# RFC3, AAA domain-containing protein in Gallus gallus

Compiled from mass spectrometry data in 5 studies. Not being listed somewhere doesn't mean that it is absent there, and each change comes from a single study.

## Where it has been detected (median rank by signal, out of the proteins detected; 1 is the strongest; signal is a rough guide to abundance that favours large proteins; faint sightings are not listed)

DT40 cells  rank 640 of 5100 (2 studies, 580 to 710)
bursa of Fabricius (Gallus gallus with Reticuloendotheliosis virus)  rank 2000 of 5600 (1 study)
midbrain  rank 2400 of 5800 (1 study)

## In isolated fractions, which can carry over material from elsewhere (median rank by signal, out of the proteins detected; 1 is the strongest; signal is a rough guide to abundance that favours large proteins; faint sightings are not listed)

DT40 cells, chromatin  rank 510 of 4200 (1 study)

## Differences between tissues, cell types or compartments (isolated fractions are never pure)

migrasomes (collagen) vs cell body — Gallus gallus embryo cells — 1.3-fold lower (n=3)
migrasomes (trypsin) vs cell body — Gallus gallus embryo cells — 1.4-fold lower (n=2)